**TIA1 – TIA1 cytotoxic granule associated RNA binding protein, Chlorocebus sabaeus**

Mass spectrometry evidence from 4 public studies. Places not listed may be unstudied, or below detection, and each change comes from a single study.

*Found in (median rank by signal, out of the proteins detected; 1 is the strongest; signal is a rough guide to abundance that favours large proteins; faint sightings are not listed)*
- COS-7 cells | rank 2600 of 7900 (1 study)
- Vero E6 cells | rank 2600 of 6100 (1 study)
- Vero E6 cells (Chlorocebus sabaeus with Severe acute respiratory syndrome coronavirus 2) | rank 2700 of 4400 (3 studies, 2600 to 2900)